**SUMO-activating enzyme subunit 1 (Sae1) in Rattus norvegicus**

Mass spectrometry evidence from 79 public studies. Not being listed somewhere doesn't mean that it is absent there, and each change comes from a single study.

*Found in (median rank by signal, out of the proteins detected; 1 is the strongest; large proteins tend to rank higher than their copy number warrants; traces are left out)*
- spermatocytes  rank 340 of 4300 (1 study)
- spermatids  rank 350 of 4200 (1 study)
- INS-1 832/13 cells  rank 330 of 3200 (1 study)
- oligodendrocyte precursor cells  rank 350 of 3400 (1 study)
- INS-1E cells  rank 600 of 6300 (2 studies, 570 to 620)
- R28 cells  rank 490 of 4200 (1 study)
- Sertoli cells  rank 540 of 4400 (1 study)
- INS-1 cells  rank 590 of 5000 (1 study)
- RCS cells  rank 480 of 3400 (1 study)
- heart primordium  rank 770 of 7200 (1 study)
- ovary  rank 460 of 2400 (1 study)
- cultured neuronal cells  rank 890 of 6300 (1 study)
- lateral septum  rank 720 of 3800 (1 study)
- neurointermediate lobe of pituitary  rank 1000 of 7400 (2 studies, 950 to 1000)
- PC12 cells  rank 710 of 3600 (3 studies, 210 to 1200)
- primitive heart tube  rank 1000 of 7100 (1 study)
- NR8383 cells  rank 820 of 3700 (2 studies, 810 to 840)
- testis  rank 780 of 3000 (4 studies, 660 to 1300)
- thymus  rank 880 of 3800 (1 study)
- retina  rank 330 of 520 (2 studies, 210 to 440)
- cortical neurons  rank 850 of 3300 (2 studies, 800 to 890)
- cardiomyocytes  rank 960 of 4000 (3 studies, 940 to 1500)
- cardiac fibroblasts  rank 810 of 2800 (1 study)
- lung  rank 1100 of 5100 (3 studies, 1000 to 2100)
- astrocytes  rank 980 of 3700 (1 study)
- spleen  rank 900 of 2600 (1 study)
- bone marrow mesenchymal stromal cells  rank 1600 of 7300 (1 study)
- nucleus accumbens  rank 1500 of 5900 (2 studies, 800 to 2100)
- visual cortex  rank 830 of 1900 (1 study)
- cardiomyocyte-neuron co-culture  rank 980 of 2500 (1 study)
- submandibular gland  rank 1400 of 4700 (1 study)
- C6 cells  rank 750 of 1300 (1 study)
- frontal cortex  rank 1700 of 5800 (2 studies, 960 to 2400)
- spinal cord  rank 1700 of 5500 (4 studies, 1400 to 3100)
- medial prefrontal cortex  rank 1500 of 4500 (1 study)
- glomerulus  rank 1900 of 6200 (1 study)
- left atrium  rank 1800 of 5600 (1 study)
- kidney  rank 1500 of 4000 (6 studies, 1400 to 2800)
- right atrium  rank 1900 of 5700 (1 study)
- heart ventricle  rank 1200 of 2100 (1 study)
- prostate  rank 1600 of 3900 (1 study)
- cerebellum molecular layer  rank 1800 of 5100 (1 study)
- medial amygdala  rank 1800 of 4500 (1 study)
- brain  rank 1500 of 3300 (8 studies, middle half 1400 to 1700)
- kidney tubules  rank 2000 of 5900 (1 study)
- hippocampus  rank 1900 of 4800 (7 studies, 840 to 2700)
- right ventricle  rank 2000 of 5300 (1 study)
- liver  rank 1700 of 3600 (8 studies, middle half 1400 to 1900)
- left ventricle  rank 2100 of 5400 (1 study)
- cochlea  rank 1400 of 2000 (1 study)
- cerebral cortex  rank 1900 of 3900 (1 study)
- heart  rank 2400 of 5500 (4 studies, 2000 to 2700)
- neocortex  rank 1900 of 3300 (1 study)
- heart left ventricle  rank 2000 of 3600 (2 studies, 1500 to 2400)
- cerebellar white matter  rank 2700 of 4900 (1 study)
- atrial cardiomyocytes  rank 2800 of 4400 (1 study)
- trigeminal ganglion  rank 2900 of 4800 (1 study)

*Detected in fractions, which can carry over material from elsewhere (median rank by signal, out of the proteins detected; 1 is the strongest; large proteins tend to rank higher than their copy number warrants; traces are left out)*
- INS-1E cells, cytoplasm  rank 330 of 6800 (1 study)
- PC12 cells, culture medium  rank 430 of 1900 (1 study)
- cultured neuronal cells, culture medium  rank 680 of 2900 (1 study)
- L6 myoblasts, membranes  rank 1300 of 6200 (1 study)
- frontal cortex, synaptosomes  rank 1400 of 6700 (1 study)

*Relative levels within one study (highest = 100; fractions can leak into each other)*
- testis 100, spleen 49, lung 44, brain 31, down to heart 9
- testis 100, lung 46, kidney 32, skeletal muscle 24
- fractions of INS-1E cells: cytoplasm 100, whole 42, membranes 1, nucleus 1

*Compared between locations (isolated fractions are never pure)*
- Rattus norvegicus; brain vs liver: 1.7-fold higher (n=3)
- Rattus norvegicus INS-1E cells; cytoplasm vs total lysate: 1.8-fold higher (n=3)
- Rattus norvegicus INS-1E cells; membrane fraction vs total lysate: 46-fold lower (n=3)
- Rattus norvegicus INS-1E cells; nucleus vs total lysate: 58-fold lower (n=3)
- Rattus norvegicus; liver vs brain: 2.1-fold lower (n=8, technical repeats)
- Rattus norvegicus; testis vs liver, both fresh frozen: 3.9-fold higher (n=4)
- Rattus norvegicus; testis vs kidney: 3.2-fold higher (n=4)
- Rattus norvegicus; testis vs liver: 3.2-fold higher (n=3)